== EPX, Eosinophil peroxidase, Sus scrofa [F1RSB4] ==

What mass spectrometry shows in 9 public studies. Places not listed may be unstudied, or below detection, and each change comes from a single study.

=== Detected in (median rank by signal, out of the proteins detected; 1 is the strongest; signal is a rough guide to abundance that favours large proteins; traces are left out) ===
* proximal colon — no. 360 of 3500 (1 study)
* lung — no. 870 of 6100 (1 study)
* cecum — no. 880 of 3500 (1 study)
* lung — no. 950 of 2800 (2 studies, 130 to 1800)
* jejunum — no. 790 of 1300 (1 study)
* ileum — no. 1300 of 3300 (1 study)
* jejunum — no. 1300 of 3500 (1 study)
* jejunum (Sus scrofa domesticus with Porcine epidemic diarrhea virus) — no. 830 of 1300 (1 study)
* endometrium — no. 3200 of 5100 (1 study)
* anterior pituitary cells — no. 3800 of 6400 (1 study)

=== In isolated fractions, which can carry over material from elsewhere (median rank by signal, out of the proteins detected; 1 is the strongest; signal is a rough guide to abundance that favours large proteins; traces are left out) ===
* small intestine, extracellular matrix — no. 16 of 700 (1 study)
* small intestine, decellularized extracellular matrix — no. 40 of 220 (1 study)

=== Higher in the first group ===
* 360 days vs 60 days of age, in backfat of Ningxiang barrow pigs: 1.9x (n=3)